CG5044-RB 3-hydroxyisobutyryl-CoA hydrolase, mitochondrial in Drosophila melanogaster

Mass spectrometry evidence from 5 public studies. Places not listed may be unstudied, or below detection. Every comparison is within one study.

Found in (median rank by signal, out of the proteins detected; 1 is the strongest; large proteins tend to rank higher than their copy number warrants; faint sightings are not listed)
midgut: no. 450 of 1900 (2 studies, 300 to 600)
head: no. 770 of 5300 (1 study)
trachea: no. 340 of 700 (1 study)
S2R+ cells: no. 1100 of 4200 (1 study)

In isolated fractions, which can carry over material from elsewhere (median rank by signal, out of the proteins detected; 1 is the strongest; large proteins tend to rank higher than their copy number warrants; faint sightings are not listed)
L2-4 cells, soluble nuclear extract: no. 520 of 3800 (1 study)
L2-4 cells, chromatin: no. 720 of 3400 (1 study)
L2-4 cells, membranes: no. 830 of 3900 (1 study)